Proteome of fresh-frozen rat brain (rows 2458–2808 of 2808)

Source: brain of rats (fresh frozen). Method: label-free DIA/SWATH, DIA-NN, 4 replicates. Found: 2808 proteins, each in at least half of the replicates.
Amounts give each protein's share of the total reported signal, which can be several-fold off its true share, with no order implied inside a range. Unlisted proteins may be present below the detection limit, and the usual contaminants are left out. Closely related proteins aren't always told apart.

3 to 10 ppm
symbol,protein
A2m,Alpha-2-macroglobulin
Aass,"Alpha-aminoadipic semialdehyde synthase, mitochondrial"
Abca5,Cholesterol transporter ABCA5
Abcg2,Broad substrate specificity ATP-binding cassette transporter ABCG2
Acap2,"Arf-GAP with coiled-coil, ANK repeat and PH domain-containing protein 2"
Acox3,Peroxisomal acyl-coenzyme A oxidase 3
Actl6b,Actin-like protein 6B
Ada,Adenosine deaminase
Adar,Double-stranded RNA-specific adenosine deaminase
Adgrb1,Adhesion G protein-coupled receptor B1
Afg1l,AFG1-like ATPase
Aif1,Allograft inflammatory factor 1
Akap4,A-kinase anchor protein 4
Akap5,A-kinase anchor protein 5
Aldh16a1,Aldehyde dehydrogenase family 16 member A1
Aldh1a2,Retinal dehydrogenase 2
Alpl,"Alkaline phosphatase, tissue-nonspecific isozyme"
Apbb1,Amyloid beta precursor protein binding family B member 1
Arpc1b,Actin-related protein 2/3 complex subunit 1B
As3mt,Arsenite methyltransferase
Asic1,Acid-sensing ion channel 1
Asphd2,Aspartate beta-hydroxylase domain-containing protein 2
Atg9a,Autophagy-related protein 9A
Bbs2,BBSome complex member BBS2
Bcar1,Breast cancer anti-estrogen resistance protein 1
Bcat2,"Branched-chain-amino-acid aminotransferase, mitochondrial"
Bcr,Breakpoint cluster region protein
Bloc1s1,Biogenesis of lysosome-related organelles complex 1 subunit 1
Bud31,Protein BUD31 homolog
Bzw2,eIF5-mimic protein 1
Cacna1b,Voltage-dependent N-type calcium channel subunit alpha-1B
Cacnb3,Voltage-dependent L-type calcium channel subunit beta-3
Cacng3,Voltage-dependent calcium channel gamma-3 subunit
Cacng8,Voltage-dependent calcium channel gamma-8 subunit
Camsap1,Calmodulin-regulated spectrin-associated protein 1
Capg,Macrophage-capping protein
Capn1,Calpain-1 catalytic subunit
Carm1,Histone-arginine methyltransferase CARM1
Cavin3,Caveolae-associated protein 3
Cd2ap,CD2-associated protein
Cd48,CD48 antigen
Cdk17,Cyclin-dependent kinase 17
Ces1c,Carboxylesterase 1C
Chgb,Secretogranin-1
Clcn5,H(+)/Cl(-) exchange transporter 5
Cnr1,Cannabinoid receptor 1
Commd5,COMM domain-containing protein 5
Cox7b,"Cytochrome c oxidase subunit 7B, mitochondrial"
Cpne7,Copine-7
Cpsf7,Cleavage and polyadenylation specificity factor subunit 7
Cr1l,Complement component receptor 1-like protein
Creb1,Cyclic AMP-responsive element-binding protein 1
Ctbp2,C-terminal-binding protein 2
Ctnnbl1,Beta-catenin-like protein 1
Ctss,Cathepsin S
Cybc1,Cytochrome b-245 chaperone 1
Cyp3a9,Cytochrome P450 3A9
Cyth1,Cytohesin-1
Cyth3,Cytohesin-3
Dars2,"Aspartate--tRNA ligase, mitochondrial"
Ddx21,Nucleolar RNA helicase 2
Dgkz,Diacylglycerol kinase zeta
Dhps,Deoxyhypusine synthase
Dhtkd1,2-oxoadipate dehydrogenase complex component E1
Dhx36,ATP-dependent DNA/RNA helicase DHX36
Dlgap2,Disks large-associated protein 2
Dut,Deoxyuridine 5'-triphosphate nucleotidohydrolase
Dym,Dymeclin
Dync2h1,Cytoplasmic dynein 2 heavy chain 1
Ehd2,EH domain-containing protein 2
Eif2ak2,"Interferon-induced, double-stranded RNA-activated protein kinase"
Eif2ak4,eIF-2-alpha kinase GCN2
Eif2b1,Translation initiation factor eIF2B subunit alpha
Eif2b2,Translation initiation factor eIF2B subunit beta
Elac2,Zinc phosphodiesterase ELAC protein 2
Emd,Emerin
Epm2a,Laforin
F11r,Junctional adhesion molecule A
Fads2,Acyl-CoA 6-desaturase
Fam234a,Protein FAM234A
Fcho2,F-BAR domain only protein 2
Fdft1,Squalene synthase
Fen1,Flap endonuclease 1
Fmr1,Fragile X messenger ribonucleoprotein 1
Fscb,Fibrous sheath CABYR-binding protein
Fto,Alpha-ketoglutarate-dependent dioxygenase FTO
Gabra2,Gamma-aminobutyric acid receptor subunit alpha-2
Gabra4,Gamma-aminobutyric acid receptor subunit alpha-4
Gabrb3,Gamma-aminobutyric acid receptor subunit beta-3
Galk2,N-acetylgalactosamine kinase
Galns,N-acetylgalactosamine-6-sulfatase
Galt,Galactose-1-phosphate uridylyltransferase
Gar1,H/ACA ribonucleoprotein complex subunit 1
Gfm2,"Ribosome-releasing factor 2, mitochondrial"
Gfpt1,Glutamine--fructose-6-phosphate aminotransferase [isomerizing] 1
Ggact,Gamma-glutamylaminecyclotransferase
Ggps1,Geranylgeranyl pyrophosphate synthase
Gjb1,Gap junction beta-1 protein
Gne,Bifunctional UDP-N-acetylglucosamine 2-epimerase/N-acetylmannosamine kinase
Golga2,Golgin subfamily A member 2
Golph3,Golgi phosphoprotein 3
Gpam,"Glycerol-3-phosphate acyltransferase 1, mitochondrial"
Gria4,Glutamate receptor 4
H1-1,Histone H1.1
H2ac18,Histone H2A type 2-A
Hcfc2,Host cell factor 2
Hdgfl2,Hepatoma-derived growth factor-related protein 2
Hmbs,Porphobilinogen deaminase
Hmgn5,High mobility group nucleosome-binding domain-containing protein 5
Hspa14,Heat shock 70 kDa protein 14
Ica1,Islet cell autoantigen 1
Ift22,Intraflagellar transport protein 22 homolog
Igsf1,Immunoglobulin superfamily member 1
Inppl1,"Phosphatidylinositol 3,4,5-trisphosphate 5-phosphatase 2"
Isoc2,Isochorismatase domain-containing protein 2
Itga1,Integrin alpha-1
Jpt2,Jupiter microtubule associated homolog 2
Kalrn,Kalirin
Kcnh3,Voltage-gated inwardly rectifying potassium channel KCNH3
Kcnj3,G protein-activated inward rectifier potassium channel 1
Krt18,"Keratin, type I cytoskeletal 18"
Lgals9,Galectin-9
Lgmn,Legumain
Lipe,Hormone-sensitive lipase
Lmod1,Leiomodin-1
Lpcat1,Lysophosphatidylcholine acyltransferase 1
Lpcat3,Lysophospholipid acyltransferase 5
Lrrc14,Leucine-rich repeat-containing protein 14
Lrrc4b,Leucine-rich repeat-containing protein 4B
Lrrfip1,Leucine-rich repeat flightless-interacting protein 1
Lyz1,Lysozyme C-1
Magmas-ps1,Mitochondrial import inner membrane translocase subunit TIM16
Map2k7,Dual specificity mitogen-activated protein kinase kinase 7
Mea1,Male-enhanced antigen 1
Med22,Mediator of RNA polymerase II transcription subunit 22
Mfge8,Lactadherin
Micu1,"Calcium uptake protein 1, mitochondrial"
Mlst8,Target of rapamycin complex subunit LST8
Mmgt1,ER membrane protein complex subunit 5
Mrpl11,Large ribosomal subunit protein uL11m
Mrpl14,Large ribosomal subunit protein uL14m
Mrpl22,Large ribosomal subunit protein uL22m
Mrpl23,Large ribosomal subunit protein uL23m
Mrpl24,Large ribosomal subunit protein uL24m
Mrpl3,Large ribosomal subunit protein uL3m
Mrpl41,Large ribosomal subunit protein mL41
Mrpl46,Large ribosomal subunit protein mL46
Mrps25,Small ribosomal subunit protein mS25
Mrps7,Small ribosomal subunit protein uS7m
Mta1,Metastasis-associated protein MTA1
Mtmr6,"Phosphatidylinositol-3,5-bisphosphate 3-phosphatase MTMR6"
Mybbp1a,Myb-binding protein 1A
Myh11,Myosin-11
Naa25,"N-alpha-acetyltransferase 25, NatB auxiliary subunit"
Naprt,Nicotinate phosphoribosyltransferase
Ncbp2,Nuclear cap-binding protein subunit 2
Nfia,Nuclear factor 1 A-type
Nsmf,NMDA receptor synaptonuclear signaling and neuronal migration factor
Nubp1,Cytosolic Fe-S cluster assembly factor NUBP1
Nup50,Nuclear pore complex protein Nup50
Nup54,Nuclear pore complex protein Nup54
Nup88,Nuclear pore complex protein Nup88
Nup98,Nuclear pore complex protein Nup98-Nup96
Orm1,Alpha-1-acid glycoprotein
P20767,Ig lambda-2 chain C region
P33monox,Putative monooxygenase p33MONOX
Pak5,Serine/threonine-protein kinase PAK 5
Palld,Palladin
Parg,Poly(ADP-ribose) glycohydrolase
Parp1,Poly [ADP-ribose] polymerase 1
Parva,Alpha-parvin
Pcna,Proliferating cell nuclear antigen
Pdcd4,Programmed cell death protein 4
Pdcl3,Phosducin-like protein 3
Pde4b,"3',5'-cyclic-AMP phosphodiesterase 4B"
Pdlim1,PDZ and LIM domain protein 1
Pgap1,GPI inositol-deacylase
Phospho2,Pyridoxal phosphate phosphatase PHOSPHO2
Phyh,"Phytanoyl-CoA dioxygenase, peroxisomal"
Phyhd1,Phytanoyl-CoA dioxygenase domain-containing protein 1
Pip4p1,"Type 1 phosphatidylinositol 4,5-bisphosphate 4-phosphatase"
Pla2g6,85/88 kDa calcium-independent phospholipase A2
Plaat3,Phospholipase A and acyltransferase 3
Plcb3,"1-phosphatidylinositol 4,5-bisphosphate phosphodiesterase beta-3"
Pnma1,Paraneoplastic antigen Ma1 homolog
Pold2,DNA polymerase delta subunit 2
Ppat,Amidophosphoribosyltransferase
Ppfia4,Liprin-alpha-4
Ppig,Peptidyl-prolyl cis-trans isomerase G
Ppip5k1,Inositol hexakisphosphate and diphosphoinositol-pentakisphosphate kinase 1
Ppm1g,Protein phosphatase 1G
Ppp1r11,E3 ubiquitin-protein ligase PPP1R11
Ppp2r2c,Serine/threonine-protein phosphatase 2A 55 kDa regulatory subunit B gamma isoform
Ppp4c,Serine/threonine-protein phosphatase 4 catalytic subunit
Pqbp1,Polyglutamine-binding protein 1
Prelp,Prolargin
Prkci,Protein kinase C iota type
Prr7,Proline-rich protein 7
Prrc1,Protein PRRC1
Prrc2a,Protein PRRC2A
Psmd10,26S proteasome non-ATPase regulatory subunit 10
Pter,N-acetyltaurine hydrolase
Ptpn1,Tyrosine-protein phosphatase non-receptor type 1
Pxn,Paxillin
Q6AY72,UPF0449 protein C19orf25 homolog
Qrsl1,"Glutamyl-tRNA(Gln) amidotransferase subunit A, mitochondrial"
Rab11fip1,Rab11 family-interacting protein 1
Rab3ip,Rab-3A-interacting protein
Rabac1,Prenylated Rab acceptor protein 1
Rae1,mRNA export factor
Ralgapa1,Ral GTPase-activating protein subunit alpha-1
Rbm10,RNA-binding protein 10
Rbm42,RNA-binding protein 42
Rgs9,Regulator of G-protein signaling 9
Rin1,Ras and Rab interactor 1
Rnf114,E3 ubiquitin-protein ligase RNF114
Rnf123,E3 ubiquitin-protein ligase RNF123
Rnf141,RING finger protein 141
Rock1,Rho-associated protein kinase 1
Rwdd4,RWD domain-containing protein 4
S100a9,Protein S100-A9
Sbno1,Protein strawberry notch homolog 1
Scrn2,Secernin-2
Serpina3m,Serine protease inhibitor A3M
Serpina3n,Serine protease inhibitor A3N
Serpinb1a,Leukocyte elastase inhibitor A
Serping1,Plasma protease C1 inhibitor
Sf3a2,Splicing factor 3A subunit 2
Sf3b4,Splicing factor 3B subunit 4
Shoc2,Leucine-rich repeat protein SHOC-2
Siae,Sialate O-acetylesterase
Sipa1l1,Signal-induced proliferation-associated 1-like protein 1
Slc1a1,Excitatory amino acid transporter 3
Slc25a15,Mitochondrial ornithine transporter 1
Slc27a2,Long-chain fatty acid transport protein 2
Slc4a8,Electroneutral sodium bicarbonate exchanger 1
Smc3,Structural maintenance of chromosomes protein 3
Snf8,Vacuolar-sorting protein SNF8
Spag1,Sperm-associated antigen 1
Spesp1,Sperm equatorial segment protein 1
Sqstm1,Sequestosome-1
Steap3,Metalloreductase STEAP3
Stk11,Serine/threonine-protein kinase STK11
Strada,STE20-related kinase adapter protein alpha
Sycp3,Synaptonemal complex protein 3
Synpo2,Synaptopodin-2
Syt5,Synaptotagmin-5
Tdrd7,Tudor domain-containing protein 7
Tdrp,Testis development-related protein
Tes,Testin
Timm23,Mitochondrial import inner membrane translocase subunit Tim23
Tinagl1,Tubulointerstitial nephritis antigen-like
Tmem132a,Transmembrane protein 132A
Tmem43,Transmembrane protein 43
Tor1a,Torsin-1A
Trim72,Tripartite motif-containing protein 72
Trmt10c,tRNA methyltransferase 10 homolog C
Trpv2,Transient receptor potential cation channel subfamily V member 2
Ttgn1,Trans-Golgi network integral membrane protein TGN38
U2af1l4,Splicing factor U2AF 26 kDa subunit
Ube2f,NEDD8-conjugating enzyme UBE2F
Ubxn11,UBX domain-containing protein 11
Uck2,Uridine-cytidine kinase 2
Ufsp2,Ufm1-specific protease 2
Usp19,Ubiquitin carboxyl-terminal hydrolase 19
Usp4,Ubiquitin carboxyl-terminal hydrolase 4
Vcam1,Vascular cell adhesion protein 1
Vwa1,von Willebrand factor A domain-containing protein 1
Wbp11,WW domain-binding protein 11
Wdr6,tRNA (34-2'-O)-methyltransferase regulator WDR6
Xpnpep3,Xaa-Pro aminopeptidase 3
Xylb,Xylulose kinase
Yars2,"Tyrosine--tRNA ligase, mitochondrial"
Yipf4,Protein YIPF4
Yme1l1,ATP-dependent zinc metalloprotease YME1L1
Yrdc,Threonylcarbamoyl-AMP synthase
Zfr,Zinc finger RNA-binding protein
Zw10,Centromere/kinetochore protein zw10 homolog

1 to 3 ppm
symbol,name
Abcd2,ATP-binding cassette sub-family D member 2
Apoc4,Apolipoprotein C-IV
Arl2bp,ADP-ribosylation factor-like protein 2-binding protein
Bspry,B box and SPRY domain-containing protein
Ca8,Carbonic anhydrase-related protein
Cdc73,Parafibromin
Cmss1,Protein CMSS1
Cnot10,CCR4-NOT transcription complex subunit 10
Cnot9,CCR4-NOT transcription complex subunit 9
Ctsz,Cathepsin Z
Cyp2j3,Cytochrome P450 2J3
Dgkg,Diacylglycerol kinase gamma
Dpcd,Protein DPCD
Epb41l5,Band 4.1-like protein 5
Fcgrt,IgG receptor FcRn large subunit p51
Fgf1,Fibroblast growth factor 1
Fnbp1l,Formin-binding protein 1-like
Gtf2f2,General transcription factor IIF subunit 2
Hace1,E3 ubiquitin-protein ligase HACE1
Hikeshi,Protein Hikeshi
Homer3,Homer protein homolog 3
Ip6k1,Inositol hexakisphosphate kinase 1
Iws1,Protein IWS1 homolog
Kif1c,Kinesin-like protein KIF1C
Lrrc73,Leucine-rich repeat-containing protein 73
Maged1,Melanoma-associated antigen D1
Magt1,Dolichyl-diphosphooligosaccharide--protein glycosyltransferase subunit MAGT1
Mapk14,Mitogen-activated protein kinase 14
Minpp1,Multiple inositol polyphosphate phosphatase 1
Mllt11,Protein AF1q
Mroh7,Maestro heat-like repeat-containing protein family member 7
Mrpl2,Large ribosomal subunit protein uL2m
Mrrf,"Ribosome-recycling factor, mitochondrial"
Msi1,RNA-binding protein Musashi homolog 1
Mt2,Metallothionein-2
Myl9,Myosin regulatory light polypeptide 9
Nadsyn1,Glutamine-dependent NAD(+) synthetase
Nup35,Nucleoporin NUP35
Ogfr,Opioid growth factor receptor
P20759,Ig gamma-1 chain C region
P20762,Ig gamma-2C chain C region
P4ha1,Prolyl 4-hydroxylase subunit alpha-1
Palmd,Palmdelphin
Pdp2,"[Pyruvate dehydrogenase [acetyl-transferring]]-phosphatase 2, mitochondrial"
Pelp1,"Proline-, glutamic acid- and leucine-rich protein 1"
Phkg1,"Phosphorylase b kinase gamma catalytic chain, skeletal muscle/heart isoform"
Pofut1,GDP-fucose protein O-fucosyltransferase 1
Prp4k,Serine/threonine-protein kinase PRP4 homolog
Psd,PH and SEC7 domain-containing protein 1
Ptbp3,Polypyrimidine tract-binding protein 3
Ptgfrn,Prostaglandin F2 receptor negative regulator
Rpap3,RNA polymerase II-associated protein 3
Sart1,U4/U6.U5 tri-snRNP-associated protein 1
Sdf4,45 kDa calcium-binding protein
Sdhaf2,"Succinate dehydrogenase assembly factor 2, mitochondrial"
Slc25a29,Mitochondrial basic amino acids transporter
Sqle,Squalene monooxygenase
Tmem245,Transmembrane protein 245
Trappc13,Trafficking protein particle complex subunit 13
Trmu,Mitochondrial tRNA-specific 2-thiouridylase 1
Unc119,Protein unc-119 homolog A
Wdr5,WD repeat-containing protein 5
Wrnip1,ATPase WRNIP1
Ylpm1,YLP motif-containing protein 1
Zng1,Zinc-regulated GTPase metalloprotein activator 1

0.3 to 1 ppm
gene,protein name
Entpd1,Ectonucleoside triphosphate diphosphohydrolase 1
Ift81,Intraflagellar transport protein 81 homolog
Itpr2,"Inositol 1,4,5-trisphosphate-gated calcium channel ITPR2"
Mmtag2,Multiple myeloma tumor-associated protein 2 homolog
Optn,Optineurin
Sfr1,Swi5-dependent recombination DNA repair protein 1 homolog
Yod1,Ubiquitin thioesterase OTU1

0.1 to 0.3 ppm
symbol,description
Grid2,"Glutamate receptor ionotropic, delta-2"